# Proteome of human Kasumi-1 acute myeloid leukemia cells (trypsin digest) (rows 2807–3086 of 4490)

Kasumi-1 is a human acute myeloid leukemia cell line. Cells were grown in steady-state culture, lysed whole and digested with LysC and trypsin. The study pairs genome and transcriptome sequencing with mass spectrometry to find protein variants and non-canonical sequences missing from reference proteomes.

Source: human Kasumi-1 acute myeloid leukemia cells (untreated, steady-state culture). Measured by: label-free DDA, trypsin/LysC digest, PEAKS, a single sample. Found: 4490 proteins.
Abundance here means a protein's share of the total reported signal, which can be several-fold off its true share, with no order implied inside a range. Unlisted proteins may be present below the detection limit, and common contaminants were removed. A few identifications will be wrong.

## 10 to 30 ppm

* ACBD3
* AGA
* ALG1
* ALKBH5
* ANKRD27
* ANXA6
* APLP2
* APOE
* ARID4A
* ARL3
* ARMC1
* ARRB1
* ASDURF
* BCCIP
* BMP2K
* BRD2
* BRI3BP
* C9orf40
* CAMSAP1
* CBLL1
* CD63
* CERT1
* CHD3
* CKS1B
* CLP1
* CMPK2
* CNPY3
* COG1
* COPS7B
* COPS8
* DAPK1
* DBNL
* DCTN4
* DDX19A
* DHX29
* DPP9
* DPY19L1
* DUS1L
* EMB
* EPB41L2
* ERCC6L
* ERG
* EXOC8
* FXN
* G3BP2
* GALK2
* GBA1
* GBF1
* GGA2
* GINS4
* GNG12
* GTF2H3
* HAGH
* HARS2
* HAUS3
* HAUS4
* HOOK3
* HS1BP3
* HS2ST1
* IL10RB
* INTS1
* INTS11
* IRGQ
* ITM2A
* KDM5C
* KGD4
* KIF23
* KLC2
* LCMT1
* LEMD3
* LIMD1
* LIN7C
* LPCAT3
* MAFG
* MAP4K2
* MED1
* MGAT2
* MKRN2
* MRPL28
* MRPL54
* MRPS21
* MRPS25
* MTF2
* MTM1
* MTR
* MVD
* MYC
* NDRG1
* NDUFV1
* NFKBIE
* NIP7
* NOL8
* NR2C2AP
* NSUN4
* NUBP2
* NUDT2
* NUDT9
* NUP58
* NXN
* ODR4
* OSBPL3
* PANK4
* PAPOLG
* PGM3
* PHAX
* PIGO
* PINX1
* PLS1
* PPFIA1
* PPIL3
* PPP2CB
* PPP4C
* PPWD1
* PRKAG1
* PRPS2
* PSMC3IP
* PTGR3
* PTPRCAP
* RABEPK
* RAMAC
* RBX1
* RFX5
* RHEX
* SCAMP1
* SCPEP1
* SEC31A
* SETD2
* SHOC2
* SLC25A4
* SLC6A6
* SNAPIN
* SON
* SPG21
* SPG7
* SPI1
* SRSF4
* STX16
* SUMO3
* SYNJ2BP
* TBC1D2B
* TDRD3
* TERF2
* TFAP4
* TMEM30A
* TRAPPC11
* TRIP6
* TTC33
* TUT4
* UNG
* UNK
* UQCRQ
* USP34
* UXT
* VAT1
* VPS50
* VTI1B
* WDR44
* ZBTB7A
* ZCCHC3
* ZMYM1
* ZNF598

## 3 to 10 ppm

* ACP2
* ACYP1
* ADA
* ARAF
* ARFGAP3
* ARRB2
* ASF1B
* ATAD5
* ATP8A1
* BUD13
* C1orf174
* CCS
* CD58
* CD99L2
* CHMP1B
* CHMP3
* CIAO2A
* CMTR1
* CSNK1E
* CXorf38
* DDT
* DHRS11
* DNAJB4
* DOHH
* EEFSEC
* EMC8
* EML4
* ERF
* ERGIC1
* FRA10AC1
* FSAF1
* FUBP1
* GATC
* GFM2
* GMPPB
* GOLGA5
* GOLGA8N
* GPAA1
* HDAC6
* HMG20B
* HPF1
* HSD17B4
* HSP90AA2P
* ING4
* KCMF1
* KDM5B
* KIF13B
* KRIT1
* KYNU
* LDAH
* LY75
* LYSMD2
* MBD4
* MCRIP2
* MED8
* MEST
* METTL15
* MIS12
* MLF2
* MRPL17
* MRPL49
* MRPS28
* MRPS30
* MSL1
* MSTO1
* NBEAL2
* NDUFAB1
* NDUFB9
* NOPCHAP1
* NSD2
* NUDT3
* NUP42
* OTUD4
* PAIP1
* PAK1IP1
* PEX16
* PIH1D1
* PIP4K2C
* POLE4
* POLR2G
* PRMT3
* PTMS
* PTPN2
* PTTG1IP
* RAB11FIP1
* RAB8B
* RBBP7
* RBM45
* RDH14
* REPS1
* RHOC
* RHOT1
* RLF
* RLIG1
* RTN2
* SLC30A7
* SMYD5
* SPRYD4
* ST13
* SYAP1
* TATDN1
* TFB2M
* THEM6
* THG1L
* TM9SF1
* TMEM214
* TRMT6
* TRNT1
* TXLNG
* UBE4A
* UQCC6
* USP47
* UVRAG
* YY1
* ZC3H13
* ZNF24
* ZNF280C
* ZNF516
* ZNF830